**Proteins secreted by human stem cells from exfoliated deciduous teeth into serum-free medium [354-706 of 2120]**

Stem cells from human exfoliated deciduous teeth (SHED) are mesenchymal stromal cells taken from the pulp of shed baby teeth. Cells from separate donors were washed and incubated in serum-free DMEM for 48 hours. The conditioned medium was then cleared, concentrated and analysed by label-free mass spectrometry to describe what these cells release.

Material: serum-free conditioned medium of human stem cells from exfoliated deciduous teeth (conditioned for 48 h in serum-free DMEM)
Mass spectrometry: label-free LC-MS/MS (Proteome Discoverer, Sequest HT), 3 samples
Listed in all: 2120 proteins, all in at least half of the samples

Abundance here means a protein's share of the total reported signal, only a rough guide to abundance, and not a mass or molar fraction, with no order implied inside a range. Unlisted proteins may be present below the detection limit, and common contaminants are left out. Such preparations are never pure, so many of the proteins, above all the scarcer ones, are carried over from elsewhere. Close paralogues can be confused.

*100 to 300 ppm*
ADM  annotated in: secreted
AGRN  annotated in: secreted and extracellular space
AKAP12  annotated in: cytoplasm and cell cortex
AKR1A1  annotated in: cytoplasm and cytosol
AKR1B1  annotated in: cytoplasm
ATRN  annotated in: cell membrane and secreted
B4GAT1  annotated in: Golgi
BST1  annotated in: cell membrane
C3  annotated in: secreted and cell surface
CAVIN1  annotated in: membrane and caveola
CBR1  annotated in: cytoplasm
CCT3  annotated in: cytoplasm
CDH2  annotated in: cell membrane and sarcolemma
CEMIP  annotated in: nucleus and cytoplasm
CNN2
COL15A1  annotated in: secreted and extracellular space
COMP  annotated in: secreted and extracellular space
CPE  annotated in: cytoplasmic vesicle and secretory vesicle
CSF1  annotated in: cell membrane and secreted
ECM2  annotated in: secreted and extracellular space
EEF1B2
EHD2  annotated in: cell membrane and membrane
EIF4A1  annotated in: cytoplasm and perinuclear region
ENSEMBL:ENSBTAP00000013050 (Bos taurus) hypothetical protein
ENSEMBL:ENSBTAP00000014147 (Bos taurus) 12 kDa protein
FAM20C  annotated in: Golgi and secreted
FH  annotated in: mitochondrion and cytoplasm
GAS6  annotated in: secreted
GLUD1  annotated in: mitochondrion and endoplasmic reticulum
GOT1  annotated in: cytoplasm
GOT2  annotated in: mitochondrion and cell membrane
GRB2  annotated in: nucleus and cytoplasm
HEXA  annotated in: lysosome
HEXB  annotated in: lysosome and cytoplasmic vesicle
HNRNPA3  annotated in: nucleus
HNRNPD  annotated in: nucleus and cytoplasm
HSPE1  annotated in: mitochondrion
IGF2  annotated in: secreted
ITGB1  annotated in: cell membrane and cell projection
MCAM  annotated in: membrane
MFAP2  annotated in: secreted and extracellular space
MMP14  annotated in: cell membrane and melanosome
MRC2  annotated in: membrane
MVP  annotated in: cytoplasm and nucleus
NEO1  annotated in: cell membrane
NIBAN2  annotated in: cytoplasm and cytosol
NOTCH3  annotated in: cell membrane and nucleus
NPR3  annotated in: cell membrane
OLFM2  annotated in: secreted and synapse
OS9  annotated in: endoplasmic reticulum
PDLIM1  annotated in: cytoplasm and cytoskeleton
PPIC  annotated in: cytoplasm
PRDX6  annotated in: cytoplasm and lysosome
PSG4  annotated in: secreted
PSMA2  annotated in: cytoplasm and nucleus
PSMA3  annotated in: cytoplasm and nucleus
PSMA4  annotated in: cytoplasm and nucleus
PSMA7  annotated in: cytoplasm and nucleus
PSMB1  annotated in: cytoplasm and nucleus
PSME1
PTMS
PVR  annotated in: cell membrane and secreted
RDX  annotated in: cell membrane and cytoplasm
RPL12  annotated in: cytoplasm
RPLP2
RPS16  annotated in: cytoplasm and nucleus
RSU1
S100A10
SEPTIN11  annotated in: cytoplasm and cytoskeleton
SOD3  annotated in: secreted and extracellular space
ST13  annotated in: cytoplasm
STRAP  annotated in: cytoplasm and nucleus
TGFB1  annotated in: secreted and extracellular space
TLN2  annotated in: cytoplasm and cell junction
TUBB  annotated in: cytoplasm and cytoskeleton
TWSG1  annotated in: secreted
UBE2N  annotated in: nucleus and cytoplasm
WARS1  annotated in: cytoplasm
XRCC6  annotated in: nucleus and chromosome
YWHAG  annotated in: cytoplasm and cytosol
YWHAQ  annotated in: cytoplasm

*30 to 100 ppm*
ABHD14B  annotated in: cytoplasm and nucleus
ACTC1  annotated in: cytoplasm and cytoskeleton
ADAMTS1  annotated in: secreted and extracellular space
ADAMTS2  annotated in: secreted and extracellular space
ADAMTSL1  annotated in: secreted and extracellular space
ADH5  annotated in: cytoplasm
AGT  annotated in: secreted
ALDOC
ANGPT1  annotated in: secreted
ANGPTL2  annotated in: secreted
ANP32A  annotated in: nucleus and cytoplasm
ANPEP  annotated in: cell membrane
AOC3  annotated in: cell membrane
AP2B1  annotated in: cell membrane and membrane
APEH  annotated in: cytoplasm
ARPC1B  annotated in: cytoplasm and cytoskeleton
ARPC3  annotated in: cytoplasm and cytoskeleton
ARPC5  annotated in: cytoplasm and cytoskeleton
ARSB  annotated in: lysosome and cell surface
ATOX1
ATP5F1B  annotated in: mitochondrion
ATP6AP1  annotated in: endoplasmic reticulum and cytoplasmic vesicle
BAG2
BASP1  annotated in: cell membrane and cell projection
C4B  annotated in: secreted and synapse
CA12  annotated in: membrane and cell membrane
CACYBP  annotated in: nucleus and cytoplasm
CAPNS1  annotated in: cytoplasm and cell membrane
CAPZA1  annotated in: cytoplasm and cytoskeleton
CAPZB  annotated in: cytoplasm and cytoskeleton
CARS1  annotated in: cytoplasm
CAST
CCL2  annotated in: secreted
CCT2  annotated in: cytoplasm
CCT4  annotated in: cytoplasm and melanosome
CCT5  annotated in: cytoplasm and cytoskeleton
CCT6A  annotated in: cytoplasm
CCT8  annotated in: cytoplasm and cytoskeleton
CD59  annotated in: cell membrane and secreted
CENPE  annotated in: chromosome and centromere
CFB  annotated in: secreted and cell surface
CLSTN2  annotated in: postsynaptic cell membrane and endoplasmic reticulum
CLTB  annotated in: cytoplasmic vesicle membrane and membrane
CMPK1  annotated in: nucleus and cytoplasm
CNDP2  annotated in: cytoplasm
CNN1
CNN3
CNPY2  annotated in: endoplasmic reticulum
COL11A1  annotated in: secreted and extracellular space
COL16A1  annotated in: secreted and extracellular space
COPE  annotated in: cytoplasm and Golgi
CORO1B  annotated in: cytoplasm and cytoskeleton
CPPED1  annotated in: cytoplasm
CPQ  annotated in: endoplasmic reticulum and Golgi
CRIP1
CRTAP  annotated in: secreted and extracellular space
CTBS  annotated in: lysosome
CTSL  annotated in: lysosome and apical cell membrane
CTTN  annotated in: cytoplasm and cytoskeleton
CUTA
CYCS  annotated in: mitochondrion
CZIB
DARS1  annotated in: cytoplasm and cytosol
DCTN2  annotated in: cytoplasm and cytoskeleton
DDAH1
DDB1  annotated in: cytoplasm and nucleus
DDT  annotated in: cytoplasm
DDX39B  annotated in: nucleus and cytoplasm
DLD  annotated in: mitochondrion and nucleus
DNASE2  annotated in: lysosome
DNPH1  annotated in: cytoplasm and nucleus
DYNC1H1  annotated in: cytoplasm and cytoskeleton
EEF1D  annotated in: nucleus
EHD1  annotated in: recycling endosome membrane and early endosome membrane
EIF3A  annotated in: cytoplasm
EIF3C  annotated in: cytoplasm
ENAH  annotated in: cytoplasm and cytoskeleton
ENSEMBL:ENSBTAP00000006074 (Bos taurus) 81 kDa protein
ENSEMBL:ENSBTAP00000023055 (Bos taurus) 68 kDa protein
ENSEMBL:ENSBTAP00000023402 (Bos taurus) 46 kDa protein
ENSEMBL:ENSBTAP00000031900 (Bos taurus) 121 kDa protein
ENSEMBL:ENSBTAP00000032840 (Bos taurus) similar to apolipoprotein B, partial
ENSEMBL:ENSBTAP00000038329 (Bos taurus) 9 kDa protein
EPRS1  annotated in: cytoplasm and cytosol
ERAP1  annotated in: endoplasmic reticulum
ERP29  annotated in: endoplasmic reticulum and melanosome
F10  annotated in: secreted
FASN  annotated in: cytoplasm and melanosome
FHL1  annotated in: cytoplasm and nucleus
FKBP3  annotated in: nucleus
FKBP9  annotated in: endoplasmic reticulum
FNDC1  annotated in: secreted
FSTL3  annotated in: secreted and nucleus
FTH1  annotated in: cytoplasm and lysosome
FTL  annotated in: cytoplasmic vesicle and autophagosome
G6PD  annotated in: cytoplasm and cytosol
GBP1  annotated in: cytoplasmic vesicle membrane and Golgi
GDF6  annotated in: secreted
GDI1  annotated in: cytoplasm and Golgi
GLG1  annotated in: Golgi and cytoplasm
GLRX  annotated in: cytoplasm
GMFB
GNS  annotated in: lysosome
GRN  annotated in: secreted and lysosome
GSR  annotated in: mitochondrion and cytoplasm
GSS
GSTO1  annotated in: cytoplasm and cytosol
H2AC20  annotated in: nucleus and chromosome
H2BC18  annotated in: nucleus and chromosome
H4C1  annotated in: nucleus and chromosome
HARS1  annotated in: cytoplasm
HDGF  annotated in: nucleus and cytoplasm
HK1  annotated in: mitochondrion and cytoplasm
HLA-A  annotated in: cell membrane and endoplasmic reticulum
HMGB1  annotated in: nucleus and chromosome
HNRNPC  annotated in: nucleus
HNRNPK  annotated in: cytoplasm and nucleus
HSPA13  annotated in: microsome and endoplasmic reticulum
HYOU1  annotated in: endoplasmic reticulum
IFI30  annotated in: secreted and lysosome
IGF2R  annotated in: Golgi and endosome membrane
ISLR  annotated in: secreted
ITIH5  annotated in: secreted
JAG1  annotated in: membrane and cell membrane
KCTD12  annotated in: presynaptic cell membrane and postsynaptic cell membrane
KPNB1  annotated in: cytoplasm and nucleus
LAMA1  annotated in: secreted and extracellular space
LAMA5  annotated in: secreted and extracellular space
LAMP1  annotated in: lysosome and endosome membrane
LAMP2  annotated in: lysosome and endosome membrane
LARS1  annotated in: cytoplasm
LDLR  annotated in: cell membrane and membrane
LIMA1  annotated in: cytoplasm and cell junction
LMAN1  annotated in: endoplasmic reticulum and Golgi
LMAN2  annotated in: endoplasmic reticulum and Golgi
LMNB1  annotated in: nucleus
LOXL3  annotated in: secreted and extracellular space
LTA4H  annotated in: cytoplasm
LTBP3  annotated in: secreted and extracellular space
LTBP4  annotated in: secreted and extracellular space
MACF1  annotated in: cytoplasm and cytoskeleton
MANF  annotated in: secreted and endoplasmic reticulum
MAPRE1  annotated in: cytoplasm and cytoskeleton
MARCKS  annotated in: cell membrane and cytoplasm
MEGF6  annotated in: secreted
METRNL  annotated in: secreted
MGAT1  annotated in: Golgi and cytoplasm
MGAT5  annotated in: Golgi and secreted
MINPP1  annotated in: endoplasmic reticulum and secreted
MMP1  annotated in: secreted and extracellular space
MTPN  annotated in: cytoplasm and nucleus
MYL9  annotated in: cytoplasm and cytoskeleton
MYLK  annotated in: cytoplasm and cell projection
MYOF  annotated in: cell membrane and nucleus
NBL1  annotated in: secreted
NEDD8  annotated in: nucleus
NEFM  annotated in: cytoplasm and cytoskeleton
NENF  annotated in: secreted and extracellular space
NME1  annotated in: cytoplasm and nucleus
NPC2  annotated in: secreted and endoplasmic reticulum
NPEPPS  annotated in: cytoplasm and cytosol
NQO1  annotated in: cytoplasm and cytosol
NT5E  annotated in: cell membrane
NTN4  annotated in: secreted and extracellular space
OLFML1  annotated in: secreted
OTUB1  annotated in: cytoplasm
P4HA1  annotated in: endoplasmic reticulum
PAFAH1B1  annotated in: cytoplasm and cytoskeleton
PALLD  annotated in: cytoplasm and cytoskeleton
PAM  annotated in: cytoplasmic vesicle and secretory vesicle membrane
PCBP1  annotated in: nucleus and cytoplasm
PCMT1  annotated in: cytoplasm and cytosol
PCSK9  annotated in: cytoplasm and secreted
PDCD6IP  annotated in: cytoplasm and cytosol
PDGFRA  annotated in: cell membrane and cell projection
PDLIM7  annotated in: cytoplasm and cytoskeleton
PEA15  annotated in: cytoplasm
PEPD
PFDN2  annotated in: nucleus and cytoplasm
PGD  annotated in: cytoplasm
PICALM  annotated in: cell membrane and membrane
PLBD2  annotated in: lysosome
PLTP  annotated in: secreted and nucleus
PLXDC2  annotated in: membrane
PLXNB2  annotated in: cell membrane
PPM1B  annotated in: cytoplasm and cytosol
PRCP  annotated in: lysosome
PRDX4  annotated in: cytoplasm and endoplasmic reticulum
PROCR  annotated in: membrane
PRSS12  annotated in: secreted
PSMA5  annotated in: cytoplasm and nucleus
PSMB2  annotated in: cytoplasm and nucleus
PSMB3  annotated in: cytoplasm and nucleus
PSMB4  annotated in: cytoplasm and nucleus
PSMB5  annotated in: cytoplasm and nucleus
PSMB6  annotated in: cytoplasm and nucleus
PSME2
PTGDS  annotated in: rough endoplasmic reticulum and nucleus
PTK7  annotated in: membrane and cell junction
QPCT  annotated in: secreted
RAB11B  annotated in: recycling endosome membrane and cytoplasmic vesicle
RACK1  annotated in: cell membrane and cytoplasm
RAN  annotated in: nucleus and cytoplasm
RAP1B  annotated in: cell membrane and cytoplasm
RBM3  annotated in: nucleus and cytoplasm
RBMX  annotated in: nucleus
REXO2  annotated in: mitochondrion and cytoplasm
RGMB  annotated in: cell membrane and membrane raft
RNASET2  annotated in: secreted and lysosome
RNH1  annotated in: cytoplasm and nucleus
RNPEP  annotated in: secreted
RO60  annotated in: cytoplasm
RPLP0  annotated in: nucleus and cytoplasm
RPS11  annotated in: cytoplasm and nucleus
RPS12  annotated in: cytoplasm and nucleus
RPS18  annotated in: cytoplasm
RPS28  annotated in: cytoplasm and cytosol
RPS3A  annotated in: cytoplasm and nucleus
RPS4X  annotated in: cytoplasm and nucleus
RPSA  annotated in: cell membrane and cytoplasm
RRBP1  annotated in: endoplasmic reticulum
S100A13  annotated in: cytoplasm and secreted
SCP2  annotated in: peroxisome and cytoplasm
SCUBE3  annotated in: secreted and cell surface
SEMA3B  annotated in: secreted and endoplasmic reticulum
SEMA5A  annotated in: membrane
SEMA7A  annotated in: cell membrane
SEPTIN2  annotated in: cytoplasm and cytoskeleton
SEPTIN7  annotated in: cytoplasm and chromosome
SEPTIN9  annotated in: cytoplasm and cytoskeleton
SERPINB1  annotated in: secreted and cytoplasm
SERPINI1  annotated in: secreted and cytoplasmic vesicle
SET  annotated in: cytoplasm and cytosol
SFPQ  annotated in: nucleus and cytoplasm
SFRP4  annotated in: secreted
SH3BGRL  annotated in: cytoplasm and cytosol
SIAE  annotated in: lysosome and cytoplasm
SLC38A10  annotated in: membrane
SLC3A2  annotated in: apical cell membrane and cell membrane
SND1  annotated in: cytoplasm and nucleus
SNED1  annotated in: secreted and extracellular space
SNRPB  annotated in: cytoplasm and cytosol
SNRPD2  annotated in: cytoplasm and cytosol
SPOCK1  annotated in: secreted and extracellular space
SPON1  annotated in: secreted and extracellular space
SRPX2  annotated in: secreted and cytoplasm
STAT1  annotated in: cytoplasm and nucleus
STMN1  annotated in: cytoplasm and cytoskeleton
STXBP1  annotated in: cytoplasm and cytosol
SUMO3  annotated in: cytoplasm and nucleus
TCP1  annotated in: cytoplasm and cytosol
TFPI  annotated in: secreted and microsome membrane
THY1  annotated in: cell membrane
TNFRSF11B  annotated in: secreted
TNFRSF12A  annotated in: membrane
TPD52L2
TPM2  annotated in: cytoplasm and cytoskeleton
TSN  annotated in: cytoplasm and nucleus
TWF2  annotated in: cytoplasm and cytoskeleton
TXNDC17  annotated in: cytoplasm
UBA1  annotated in: cytoplasm and mitochondrion
UBE2D3  annotated in: cell membrane and endosome membrane
UBE2L3  annotated in: nucleus and cytoplasm
UBE2V2
VAMP3  annotated in: early endosome membrane and recycling endosome membrane
VASP  annotated in: cytoplasm and cytoskeleton
VAT1  annotated in: cytoplasm and mitochondrion
VCAM1  annotated in: cell membrane and secreted
WNT5A  annotated in: secreted and extracellular space
XRCC5  annotated in: nucleus and nucleolus
YBX1  annotated in: cytoplasm and nucleus
YWHAH